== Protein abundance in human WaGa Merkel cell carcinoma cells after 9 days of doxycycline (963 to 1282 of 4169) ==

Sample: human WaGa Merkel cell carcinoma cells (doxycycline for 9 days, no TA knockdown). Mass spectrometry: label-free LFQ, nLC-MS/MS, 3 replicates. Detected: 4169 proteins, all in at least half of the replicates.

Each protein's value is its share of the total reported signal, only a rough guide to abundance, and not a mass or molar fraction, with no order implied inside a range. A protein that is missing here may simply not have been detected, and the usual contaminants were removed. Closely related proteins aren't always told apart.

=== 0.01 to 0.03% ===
ACAD9
ACADM
ACP1
ACSF2
ACSL1
ACTR1A
ADNP
ADSL
ADSS2
AGK
AGO2
AP1B1
AP3D1
ARF4
ARL8A
ASCC3
ASMTL
ATAD3A
ATP2B4
ATP5PF
ATP6V0D1
BAG6
BAX
BCAS2
BCKDHA
BCKDHB
BCL11B
BDH1
BLMH
BOLA2
BPNT1
BTF3L4
BZW2
CAB39
CADPS
CCDC124
CCDC47
CDC37
CDC42
CHAMP1
CHCHD3
CKAP4
CLASP1
CLTA
CMAS
CMPK1
CNP
CNPY2
COPE
COPG2
COPS5
COPS6
COQ8A
CORO1C
COX4I1
COX5A
COX6B1
CPSF2
CPT2
CRIP1
CSNK1A1/CSNK1A1L
CSNK2A2
CSTF1
CTBP1
CTNNB1
CUL2
CYB5B
DACH1
DAD1
DBN1
DCPS
DDT/DDTL
DDX49
DHTKD1
DHX30
DIABLO
DNAJA2
DTYMK
DYNLRB1/DYNLRB2
DYNLT1
ECI2
EEA1
EIF1
EIF2A
EIF2B1
EIF2B4
EIF3J
EIF3K
ELOB
EMC1
EML4
EPM2AIP1
ERP44
EXOSC10
FAF1
FAM162A
FIP1L1
FKBP1A
FKBP5
FLAD1
FTO
GATD3
GDAP1
GGCT
GLG1
GMDS
GMFB
GNA11
GNAO1
GPS1
GRPEL1
GTF3C4
GTPBP1
HADHB
HAT1
HBS1L
HDGFL2
HDHD5
HIBCH
HINT1
HMGN5
HNRNPH2
HNRNPLL
HPF1
HSPBP1
HTATSF1
IDH1
IDH3A
ILVBL
IPO8
IPO9
IRF2BP1
ISOC2
KIF2A
KIFC1
KPNA2
KPNA6
LAMP1
LANCL1
LARP1
LBR
LGALS3BP
LSM8
LUC7L
MAPK1
MBD3
MDN1
MGST1
MRI1
MT-CO2
MTAP
MTCH1
MTPN
MYBBP1A
MYL12A/MYL12B/MYL9
MYO5A
NCAPD2
NCAPD3
NCAPG2
NCKAP1
NCOA5
NDUFS2
NDUFV1
NEFM
NELFB
NELFCD
NMT1
NOLC1
NOP9
NRDC
NSFL1C
NUP133
NUP50
NUP54
NUP62
NUP98
NUTF2
NXF1
OCIAD1
OSGEP
PABPC4
PACSIN2
PADI2
PAIP1
PAK2
PAPOLA
PBRM1
PC
PCBP3
PDE12
PDXDC1
PDXP
PELP1
PFDN5
PGM1
PGM2
PGRMC1
PLAA
PLEC
PNPT1
POLDIP3
POLE
POLR2A
PPAT
PPM1A
PPME1
PPP1R12A
PPP4C
PPT1
PSAT1
PSMB6
PSMD14
PSMD7
PSMF1
PTMS
PTPA
PTPN1
QDPR
RAB21
RAD23A
RAD50
RAE1
RANBP3
RAVER1
RBM26
RCC1
RDH11
RFC3
RFC4
RFC5
RIF1
RNF20
RPL15
RPL19
RPL23A
RPL36
RPRD2
RPS6
RPS6KA1
RPS6KA5
RTN3
SARM1
SCARB2
SCG3
SCGN
SCP2
SCRIB
SEC22B
SEPHS1
SEPTIN7
SF1
SF3A2
SIN3A
SLC25A1
SLC25A22
SLIRP
SMARCAD1
SMARCC2
SMARCD2
SMARCE1
SNRNP40
SNRPC
SNRPF
SNRPG/SNRPGP15
SON
SORD
SPCS2
SRP54
SRP68
SRP72
SRRM1
SSBP1
SSR1
SSR4
STAM
STRBP
STT3B
SUGP2
SURF4
SYN2
TBCD
TBL1XR1
TES
THUMPD1
TMED9
TMEM33
TNIK
TNPO1
TPT1
TRIM25
TRMT10C
TRMT6
TRNT1
TRRAP
TSFM
TSN
TSNAX
TSPO
TXNL1
UBQLN1
UBQLN4
UBTF
UBXN1
UCHL3
UFL1
UGP2
UMPS
UNC45A
UQCRFS1/UQCRFS1P1
UQCRH
USP9X
VBP1
VPS29
WBP11
WDR82
WRNIP1
XPO7
ZMPSTE24
ZNF207
ZNF326